Slc12a7 – Solute carrier family 12 member 7 in Mus musculus [Q9WVL3]

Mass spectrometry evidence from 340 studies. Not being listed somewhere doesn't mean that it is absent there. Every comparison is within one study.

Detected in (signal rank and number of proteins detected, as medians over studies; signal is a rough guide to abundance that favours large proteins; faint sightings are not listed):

- gastric epithelial cells [rank 460 of 4400 (1 study)]
- cortical astrocytes [rank 630 of 6500 (1 study)]
- colon epithelium (Mus musculus with Citrobacter rodentium) [rank 750 of 6300 (1 study)]
- B16 cells [rank 780 of 5600 (1 study)]
- naive CD8+ T cells [rank 730 of 4700 (2 studies, 130 to 1300)]
- N9 microglia [rank 880 of 6300 (1 study)]
- Hepa 1-6 cells [rank 1100 of 7800 (1 study)]
- osteoclasts [rank 870 of 3400 (1 study)]
- cancer-associated fibroblasts [rank 1100 of 5500 (1 study)]
- pancreatic cancer cells [rank 1300 of 7100 (1 study)]
- colon epithelial cells [rank 1000 of 4700 (5 studies, 1000 to 3000)]
- heart left ventricle [rank 1000 of 4200 (5 studies, 450 to 1100)]
- kidney tubules [rank 1200 of 6100 (2 studies, 950 to 1500)]
- granulosa cells [rank 920 of 3200 (1 study)]
- MII oocytes [rank 1200 of 5200 (3 studies, 1000 to 2000)]
- intestinal crypts [rank 1000 of 3800 (2 studies, 940 to 1100)]
- left ventricle [rank 1200 of 4700 (6 studies, 580 to 1500)]
- podocytes [rank 1500 of 7400 (1 study)]
- hepatoma cells [rank 1600 of 8600 (1 study)]
- small intestine epithelium [rank 1200 of 4900 (1 study)]
- right ventricle [rank 1200 of 4800 (4 studies, 930 to 1500)]
- alveolar macrophages [rank 1100 of 4000 (1 study)]
- cardiac outflow tract [rank 1400 of 6200 (1 study)]
- B16-F10 cells [rank 1600 of 7400 (1 study)]
- 4-cell embryo [rank 1100 of 3600 (2 studies, 960 to 1200)]
- MIN6 cells [rank 1700 of 8300 (1 study)]
- KP-1 cells [rank 1100 of 3600 (1 study)]
- posterior presomitic mesoderm [rank 1600 of 7400 (1 study)]
- nucleus pulposus [rank 1200 of 4300 (1 study)]
- anterior presomitic mesoderm [rank 1600 of 7500 (1 study)]
- somites [rank 1700 of 7500 (1 study)]
- left atrium [rank 1400 of 5300 (2 studies, 1100 to 1700)]
- liver-recruited macrophages [rank 1300 of 4600 (1 study)]
- lung tumor [rank 1400 of 5500 (1 study)]
- late 2-cell embryo [rank 1400 of 5200 (2 studies, 950 to 1900)]
- heart [rank 1200 of 3800 (30 studies, middle half 890 to 1500)]
- cardiomyocytes [rank 850 of 1800 (3 studies, 670 to 870)]
- intestinal epithelial cells [rank 1700 of 7300 (1 study)]
- ML-1 cells [rank 1700 of 7000 (1 study)]
- iKras PDAC cells [rank 1500 of 5100 (1 study)]
- 8-cell embryo [rank 1300 of 3900 (2 studies, 1100 to 1500)]
- naive CD4+ T cells [rank 1400 of 4200 (2 studies, 1200 to 1500)]
- right atrium [rank 1600 of 5500 (2 studies, 1200 to 1900)]
- late 1-cell embryo [rank 1500 of 5200 (2 studies, 1000 to 2000)]
- heart infarct border zone [rank 1100 of 2900 (1 study)]
- stomach [rank 1900 of 7700 (3 studies, 1600 to 2900)]
- blastocyst [rank 1500 of 4400 (3 studies, 1200 to 1700)]
- ileum [rank 1700 of 6100 (1 study)]
- Y1 cells [rank 1300 of 3400 (1 study)]
- kidney [rank 1600 of 5200 (24 studies, middle half 1400 to 1900)]
- full-grown oocytes [rank 1300 of 3200 (2 studies, 1100 to 1500)]
- distal colon [rank 1800 of 6000 (1 study)]
- embryo head [rank 2000 of 7400 (1 study)]
- pluripotent stem cells [rank 1900 of 7000 (1 study)]
- mini-oocytes [rank 1800 of 6000 (1 study)]
- proximal colon [rank 1800 of 5900 (1 study)]
- colon (Mus musculus with Citrobacter rodentium) [rank 1600 of 4700 (1 study)]
- oocytes [rank 1400 of 3700 (3 studies, 1400 to 2900)]
- lung adenocarcinoma cells [rank 1800 of 5500 (1 study)]
- KPK cells [rank 1500 of 3700 (1 study)]
- CGR8 cells [rank 1900 of 6000 (1 study)]
- GT1-7 cells [rank 1600 of 4200 (1 study)]
- morula [rank 1600 of 4300 (2 studies, 1200 to 2100)]
- fibroblasts [rank 2300 of 7900 (1 study)]
- bone marrow-derived macrophages [rank 2000 of 6200 (7 studies, 1800 to 3200)]
- activated CD4+ T cells [rank 1800 of 4600 (2 studies, 1700 to 1800)]
- hepatocytes [rank 2200 of 7100 (2 studies, 1700 to 2700)]
- embryo [rank 1900 of 5400 (2 studies, 1100 to 2700)]
- ovary [rank 2200 of 6900 (2 studies, 1100 to 3300)]
- 1-cell embryo [rank 1300 of 2500 (1 study)]
- embryonic stem cells [rank 2000 of 5300 (20 studies, middle half 1600 to 2700)]
- gastruloids [rank 1900 of 5000 (1 study)]
- NCU10K cells [rank 1700 of 3600 (1 study)]
- CD4+ T cells [rank 2400 of 7100 (3 studies, 1900 to 3200)]
- jejunum [rank 2500 of 7600 (2 studies, 2000 to 2900)]
- 2-cell embryo [rank 1300 of 2200 (1 study)]
- bEnd.3 cells [rank 2100 of 5300 (2 studies, 1900 to 2200)]
- lung [rank 2200 of 6000 (14 studies, middle half 1700 to 3400)]
- adipose tissue [rank 2300 of 6500 (1 study)]
- primary myoblasts [rank 1900 of 4100 (1 study)]
- T cells [rank 2300 of 6100 (1 study)]
- intestine [rank 2600 of 7600 (3 studies, 1900 to 4300)]
- NSC-34 cells [rank 2400 of 6300 (1 study)]
- embryonic fibroblasts [rank 2400 of 6400 (19 studies, middle half 2100 to 3100)]
- colon [rank 2400 of 6100 (6 studies, 1000 to 3000)]
- oocytes and preimplantation embryos [rank 1500 of 2600 (1 study)]
- small intestine [rank 2400 of 6000 (2 studies, 2200 to 2500)]
- Th17 cells [rank 2400 of 6000 (1 study)]
- splenic red pulp macrophages [rank 2500 of 6400 (1 study)]
- MEF cells [rank 2200 of 5100 (1 study)]
- cerebellum [rank 2600 of 6500 (2 studies, 830 to 4400)]
- brown adipose tissue [rank 2200 of 4700 (7 studies, 1100 to 2700)]
- forebrain [rank 2800 of 7600 (1 study)]
- lung fibroblasts [rank 2700 of 7100 (1 study)]
- muscle stem cells [rank 2800 of 6900 (1 study)]
- large intestine [rank 2900 of 7300 (1 study)]
- C2C12 myotubes [rank 2500 of 5300 (2 studies, 2400 to 2600)]
- RAW264.7 cells [rank 2700 of 6200 (1 study)]
- CD8+ T cells [rank 2800 of 6800 (9 studies, middle half 2700 to 3800)]
- immortalized bone marrow-derived macrophages [rank 2200 of 3900 (4 studies, 1700 to 4100)]
- glomerulus [rank 2500 of 5100 (4 studies, 1600 to 2800)]
- spermatogonia [rank 2700 of 5900 (2 studies, 2300 to 3100)]
- dorsal root ganglion [rank 3100 of 7900 (3 studies, 2800 to 5200)]
- MH22a cells [rank 2800 of 6300 (1 study)]
- brain endothelial cells [rank 2600 of 5500 (3 studies, 1800 to 3300)]
- BV-2 cells [rank 3200 of 8100 (1 study)]
- thymus [rank 3200 of 7900 (2 studies, 1600 to 4700)]
- alveolar type 2 cells [rank 2200 of 3700 (1 study)]
- macrophages [rank 2700 of 5500 (2 studies, 1900 to 3600)]
- liver [rank 2800 of 5700 (48 studies, middle half 2300 to 3400)]
- γδT17 cells [rank 2900 of 6100 (1 study)]
- gonadal white adipocytes [rank 3200 of 7600 (1 study)]
- LM3 cells [rank 2800 of 5800 (1 study)]
- J774A.1 cells [rank 2900 of 5900 (1 study)]
- subcutaneous white adipose tissue [rank 3100 of 7100 (2 studies, 2700 to 3600)]
- C2C12 cells [rank 2900 of 6100 (2 studies, 2600 to 3200)]
- preosteoclasts [rank 2800 of 5600 (1 study)]
- NIH-3T3 cells [rank 3100 of 6800 (3 studies, 2100 to 4600)]
- visceral adipose tissue [rank 3700 of 8700 (1 study)]
- head [rank 3000 of 5800 (1 study)]
- intestinal organoids [rank 2900 of 5300 (2 studies, 2500 to 3300)]
- liver sinusoidal endothelial cells [rank 3200 of 6500 (1 study)]
- brain [rank 3500 of 7400 (7 studies, 2400 to 5500)]
- subcutaneous adipose tissue [rank 3800 of 8700 (1 study)]
- immortalized macrophages [rank 2900 of 4900 (1 study)]
- mIMCD-3 cells [rank 2900 of 5100 (2 studies, 2200 to 3700)]
- spleen [rank 3600 of 7500 (9 studies, middle half 2800 to 3800)]
- cecum [rank 2700 of 4200 (1 study)]
- E0771 cells [rank 3300 of 6000 (1 study)]
- IMG microglial cells [rank 3800 of 7700 (2 studies, 3500 to 4000)]
- thoracic aorta [rank 3800 of 7900 (1 study)]
- neocortex [rank 3100 of 5100 (1 study)]
- hippocampal neurons [rank 3700 of 7300 (2 studies, 3000 to 4400)]
- cytotoxic T cells [rank 3100 of 5000 (1 study)]
- pancreatic islets [rank 4000 of 8400 (3 studies, 3100 to 4000)]
- circle of Willis [rank 2800 of 4000 (1 study)]
- BMA3.1A7 cells [rank 3300 of 5500 (1 study)]
- striatum [rank 3700 of 6700 (2 studies, 3100 to 4300)]
- spermatocytes [rank 3800 of 7000 (1 study)]
- testis [rank 4400 of 8500 (4 studies, 3900 to 5800)]
- Hoxb8-derived macrophages [rank 3500 of 5100 (2 studies, 2900 to 4100)]
- tenocytes [rank 3900 of 6200 (1 study)]
- cultured microglia [rank 4200 of 7000 (1 study)]
- gonadal adipose tissue [rank 4000 of 6400 (1 study)]
- small cell lung cancer cells [rank 3900 of 5700 (1 study)]
- kidney glomerulus [rank 4900 of 8800 (1 study)]
- retina [rank 4100 of 6100 (1 study)]
- spinal cord macrophages [rank 4800 of 8400 (1 study)]
- skeletal muscle [rank 4300 of 6200 (2 studies, 2600 to 5900)]
- Th2 cells [rank 4700 of 7200 (1 study)]
- glomeruli [rank 6700 of 9700 (1 study)]

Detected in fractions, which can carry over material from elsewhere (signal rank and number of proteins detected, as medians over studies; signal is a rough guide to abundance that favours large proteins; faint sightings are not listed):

- embryonic stem cells, cell surface [rank 14 of 1000 (1 study)]
- B16-F1R2 cells, extracellular vesicles [rank 42 of 1500 (1 study)]
- B16-F1 cells, extracellular vesicles [rank 43 of 1500 (1 study)]
- B16-F10 cells, extracellular vesicles [rank 86 of 1400 (2 studies, 79 to 93)]
- M1 myeloid leukemia cells, cell surface [rank 72 of 800 (1 study)]
- intestine, integral membranes [rank 130 of 1900 (1 study)]
- COPI vesicles [rank 99 of 560 (1 study)]
- embryonic fibroblasts, cell surface [rank 110 of 570 (1 study)]
- E0771 LM2 cells, plasma membrane [rank 300 of 3300 (1 study)]
- kidney, integral membranes [rank 240 of 1700 (1 study)]
- heart, integral membranes [rank 230 of 1100 (1 study)]
- spleen, integral membranes [rank 400 of 2200 (1 study)]
- urinary bladder, integral membranes [rank 370 of 1800 (1 study)]
- iKras PDAC cells, RNA-bound proteins (OOPS interface) [rank 420 of 2200 (1 study)]
- neocortex, polysomes [rank 430 of 2000 (1 study)]
- heart, membranes [rank 600 of 3800 (2 studies, 450 to 760)]
- heart, decellularized extracellular matrix [rank 510 of 2600 (1 study)]
- MH-S cells, extracellular vesicles [rank 650 of 4300 (1 study)]
- heart left ventricle, soluble fraction [rank 810 of 3800 (1 study)]
- T-cell blasts, T-cell immunological synaptosomes [rank 880 of 3300 (1 study)]
- GT1-7 cells, mitochondria [rank 930 of 3400 (1 study)]
- brain endothelial cells, extracellular vesicles [rank 1500 of 4900 (1 study)]

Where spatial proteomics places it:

- plasma membrane [cortical neurons, liver]

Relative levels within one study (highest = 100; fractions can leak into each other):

- right ventricle 100, left ventricle 90, left atrium 46, right atrium 42
- kidney 100, liver 54, brain 28
- kidney 100, lung 45, thymus 19, spleen 6
- BV-2 cells 100, cultured microglia 39
- kidney 100, liver 41, brain 23
- stomach 100, kidney 88, heart 84, small intestine 79, down to lung 30
- dorsal root ganglion 100, sciatic nerve 44, paw skin 40
- fractions of neural stem cells: nucleus 100, whole 71, cytosol 39
- fractions of 4T1 cells: small extracellular vesicles 100, large extracellular vesicles 78, 2800 g pellet 73, motile vesicles 48, down to blebbisomes 39

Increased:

- LPS and IL-4 (24 h) vs naive, in CD19+ B cells sorted from lymph nodes of adult C57BL/6 mice: 31-fold (n=3)
- Compound 27 Elovl1 inhibitor (7 days) vs vehicle, in membrane fraction of bone marrow cells from INR leukemic mice co-cultured with bone marrow endothelial cells: 1.6-fold (n=3)
- 4 weeks vs 1 week of age, in brain of C57BL/6J mice: 2.9-fold (n=9)
- CYLD-deficient vs wild-type, day 3 of reprogramming, in mouse embryonic fibroblasts and early iPSC colonies during reprogramming with Yamanaka factors: 1.5-fold (n=3)
- Clpp knockout vs control, both with non-targeting siRNA, in immortalized mouse embryonic fibroblasts: quantified only in CLPP KO (n=3)
- Lonp1 siRNA knockdown (48 h) vs non-targeting siRNA, in immortalized mouse embryonic fibroblasts: quantified only in LONP1 KD (n=3)
- Clpp knockout plus Lonp1 knockdown vs control, in immortalized mouse embryonic fibroblasts: quantified only in CLPP KO + LONP1 KD (n=3)
- 2i + LIF medium vs serum + LIF medium, in 46C mouse embryonic stem cells: 1.9-fold (n=2)
- mTOR inhibitor (48 h) vs untreated, in mouse E14 embryonic stem cells: 1.6-fold (n=3)
- 4 weeks vs 1 week of age, in kidney of C57BL/6J mice: 1.8-fold (n=10)
- ethanol vs untreated, in wild-type cells, in mouse kidney medullary (KM) cells: quantified only in WT EtOH (n=3)
- Slc6a6 (TauT) knockout vs wild type, in Lin-negative leukemia stem cells sorted from spleens of leukemic mice: 1.9-fold (n=5)
- poly(I:C) (10 µg/ml, 24 h) vs untrained, in macrophages differentiated in culture from mouse Hoxb8 progenitors with M-CSF: 1.6-fold (n=4)
- IgE and IL-33 vs untreated, in cultured primary mouse mast cells: 4.2-fold (n=4)
- day 21 vs day 7 of osteogenic differentiation, in matrix vesicles isolated from extracellular matrix of MC3T3-E1 mouse osteoblast cultures: 1.3-fold (n=3)
- bafilomycin A1 vs mock, in MutuDC dendritic cell line from mouse: 2.4-fold (n=3)
- postnatal day 15 vs day 10, in oocytes isolated from mouse ovaries: 1.8-fold (n=6)
- IL-4 (48 h) vs untreated, in mouse RAW264.7 macrophage cell line: 2.2-fold (n=3, technical repeats)
- IFN-γ activation vs resting, in phagosomes isolated from RAW264.7 mouse macrophages: 3.6-fold (n=3)

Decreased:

- high-fat diet vs normal chow diet, in interscapular brown adipose tissue of mice: 1.6-fold (n=4)
- Emc3 knockout vs floxed control, in brown adipose tissue of mice: 1.6-fold (n=3)
- CD3/CD28 stimulation for 48 h vs not stimulated, Foxk1 knockout, in CD8+ T cells from wild-type mice: 1.9-fold (n=4)
- 1.5 mM IMT (48 h) vs untreated control, in mouse embryonic fibroblasts: 1.7-fold (n=4)
- 24 h of epiblast-like cell induction vs untreated, in mouse embryonic stem cells (E14TG2a) differentiated towards epiblast-like cells: 2-fold (n=4)
- 48 h of epiblast-like cell induction vs untreated, in mouse embryonic stem cells (E14TG2a) differentiated towards epiblast-like cells: 3-fold (n=4)
- 72 h of epiblast-like cell induction vs untreated, in mouse embryonic stem cells (E14TG2a) differentiated towards epiblast-like cells: 3.2-fold (n=4)
- serum/LIF steady state vs 2iL ground state, in mouse E14Tg2a embryonic stem cells: 4.1-fold (n=3)
- epiblast-like stem cells (72 h) vs 2iL ground state, in mouse E14Tg2a embryonic stem cells: 4-fold (n=3)
- 2iL to serum/LIF for 1 day vs 2iL, in mouse E14Tg2a embryonic stem cells: 2.2-fold (n=3)
- 2iL to serum/LIF for 3 days vs 2iL, in mouse E14Tg2a embryonic stem cells: 3.5-fold (n=3)
- 2iL to serum/LIF for 7 days vs 2iL, in mouse E14Tg2a embryonic stem cells: 2.3-fold (n=3)
- epiblast-like cells (48 h differentiation) vs naive embryonic stem cells, both wild type, in epiblast-like cells differentiated for 48 h from mouse J1 embryonic stem cells vs naive mouse J1 embryonic stem cells cultured in 2i/LIF: 1.8-fold (n=3)
- 48 h vs 0 h, in mouse embryonic stem cell-derived gastruloids: 1.6-fold (n=3)
- 72 h vs 0 h, in mouse embryonic stem cell-derived gastruloids: 1.6-fold (n=3)
- 96 h vs 0 h, in mouse embryonic stem cell-derived gastruloids: 1.6-fold (n=3)
- 120 h vs 0 h, in mouse embryonic stem cell-derived gastruloids: 1.6-fold (n=3)
- heterozygous Chchd10 mutant knock-in vs wild type, in heart tissue of mice: 1.5-fold (n=4)
- CCDC134 knockout vs control sgRen, in Hoxb8-immortalized myeloid progenitors from C57BL/6 mice differentiated into macrophages in culture: 1.7-fold (n=4)
- Kras G12D induction (doxycycline 24 h) vs uninduced, in RNA-crosslinked protein interface fraction (OOPS) of mouse iKras pancreatic ductal adenocarcinoma cells: 1.8-fold (n=6)
- Kras G12D induction (doxycycline 24 h) vs uninduced, in mouse iKras pancreatic ductal adenocarcinoma cells: 2.6-fold (n=2)
- Pam3CSK4 priming then transfected Kdo2-lipid A vs untreated, in immortalized bone-marrow-derived macrophages from mice: 1.8-fold (n=3)
- 4 weeks vs 1 week of age, in liver of C57BL/6J mice: 1.5-fold (n=10)
- Neisseria OMVs (50 µg/mL, 24 h) vs PBS, in mouse macrophages in culture: 1.6-fold (n=3)
- Tmed6 knockdown vs control, in mouse MIN6 pancreatic beta-cells: 1.8-fold (n=4)
- 4F mini-oocytes (day 21) vs in vivo fully grown oocytes, in oocyte-like cells (mini-oocytes) induced in culture from mouse embryonic stem cells vs fully grown oocytes collected from ovaries of mice: 2.1-fold (n=3)
- CpG vs mock, in MutuDC dendritic cell line from mouse: 1.9-fold (n=3)
- E17 vs E15.5, in polysome fraction from neocortex of CD-1 mice: 1.7-fold (n=3)
- early pachytene vs zygotene spermatocytes, in sorted male germ cells from mouse testis: 1.8-fold (n=3)

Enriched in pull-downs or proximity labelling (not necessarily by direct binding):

- FZD4-BioID pull-down vs GFP-BioID pull-down, in streptavidin pull-downs of V5-FZD4-BioID from mouse bEnd.3 brain endothelial cells vs streptavidin pull-downs of GFP-BioID from mouse bEnd.3 brain endothelial cells: quantified only in FZD4 bait (n=2)

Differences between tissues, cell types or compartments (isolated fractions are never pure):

- MoVes vs small EVs, in extracellular vesicles from mouse 4T1 breast cancer cells: 1.9-fold lower (n=3)
- MoVes vs large EVs, in extracellular vesicles from mouse 4T1 breast cancer cells: 1.9-fold lower (n=3)
- brain capillary fraction vs whole brain lysate, in Mus musculus: 3.6-fold higher (n=4)
- dorsal spinal cord vs dorsal root ganglia, in Mus musculus: quantified only in DRG (n=6)
- kidney vs brain, in Mus musculus: 3.5-fold higher (n=2)
- kidney vs brain, in Mus musculus: 4.2-fold higher (n=2)
- kidney vs liver, ZT10, in Mus musculus nuclear extract: 3.1-fold higher (n=3)
- left atrium vs left ventricle, in heart tissue of mice: 1.8-fold lower (n=3)
- liver vs brain, in Mus musculus: 1.9-fold higher (n=2)
- liver vs brain, in Mus musculus: 1.7-fold higher (n=2)
- lung vs kidney, in Mus musculus: 2.4-fold lower (n=3)
- nucleus vs cytosol, in mouse neural stem cells: 2.4-fold higher (n=4)
- right atrium vs right ventricle, in heart tissue of mice: 2.3-fold lower (n=3)

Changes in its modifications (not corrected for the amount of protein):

- S33 phosphorylation (Q9WVL3): 72 h of epiblast-like cell induction vs untreated, in mouse embryonic stem cells (E14TG2a) differentiated towards epiblast-like cells: 3.5-fold lower (n=4)
- S38 phosphorylation (Q9WVL3): 30 min of epiblast-like cell induction vs untreated, in mouse embryonic stem cells (E14TG2a) differentiated towards epiblast-like cells: 3.2-fold higher (n=4)
- S50 phosphorylation (Q9WVL3): insulin (100 nM, 10 min) vs no insulin, in control cells, in mouse 3T3-L1 adipocytes differentiated in culture: 1.5-fold higher (n=6)
- S50 phosphorylation (Q9WVL3): insulin (100 nM, 10 min) vs no insulin, in dexamethasone-treated cells, in mouse 3T3-L1 adipocytes differentiated in culture: 1.9-fold higher (n=4)
- S50 phosphorylation (Q9WVL3): insulin (100 nM, 10 min) vs no insulin, in MPQ-treated cells, in mouse 3T3-L1 adipocytes differentiated in culture: 1.6-fold higher (n=4)
- S50 phosphorylation (Q9WVL3): chronic insulin vs untreated, both insulin-stimulated, in mouse 3T3-L1 adipocytes differentiated in culture: 1.5-fold lower (n=4); this study has 2 more such comparisons
- S50 phosphorylation (Q9WVL3): 72 h of epiblast-like cell induction vs untreated, in mouse embryonic stem cells (E14TG2a) differentiated towards epiblast-like cells: 4.6-fold lower (n=4)
- S62 phosphorylation (Q9WVL3): chronic insulin vs untreated, both insulin-stimulated, in mouse 3T3-L1 adipocytes differentiated in culture: 2-fold lower (n=4)
- S62 phosphorylation (Q9WVL3): 72 h of epiblast-like cell induction vs untreated, in mouse embryonic stem cells (E14TG2a) differentiated towards epiblast-like cells: 5-fold lower (n=4)
- T37 phosphorylation (Q9WVL3): 32 °C vs 37 °C, both in 350 mOsm/l medium, in quiescent primary lung fibroblasts from mice, grown to confluence in culture: 1.5-fold lower (n=2)
- T40 phosphorylation (Q9WVL3): insulin (100 nM, 10 min) vs no insulin, in MPQ-treated cells, in mouse 3T3-L1 adipocytes differentiated in culture: 3.9-fold higher (n=4)
- T973 phosphorylation (Q9WVL3): dexamethasone vs untreated, both insulin-stimulated, in mouse 3T3-L1 adipocytes differentiated in culture: 1.7-fold lower (n=4)
- T973 phosphorylation (Q9WVL3): dexamethasone vs untreated, both unstimulated, in mouse 3T3-L1 adipocytes differentiated in culture: 1.9-fold lower (n=4)
- T973 phosphorylation (Q9WVL3): 72 h of epiblast-like cell induction vs untreated, in mouse embryonic stem cells (E14TG2a) differentiated towards epiblast-like cells: 9.1-fold lower (n=4)
- T973 phosphorylation (Q9WVL3): full-length Fgfr2 overexpression vs GFP, in mouse NMuMG mammary epithelial cells stably expressing the indicated construct: 1.9-fold higher (n=4)
- T973 phosphorylation (Q9WVL3): Fgfr2 lacking exon 18 overexpression vs GFP, in mouse NMuMG mammary epithelial cells stably expressing the indicated construct: 1.8-fold higher (n=4)
- Y63 phosphotyrosine (Q9WVL3): Fgfr2 lacking exon 18 vs full-length Fgfr2, in mouse NMuMG mammary epithelial cells stably expressing the indicated construct: 2.3-fold higher (n=3)
- Y92 phosphotyrosine (Q9WVL3): Fgfr2 lacking exon 18 vs full-length Fgfr2, in mouse NMuMG mammary epithelial cells stably expressing the indicated construct: quantified only in Fgfr2-FL (n=3)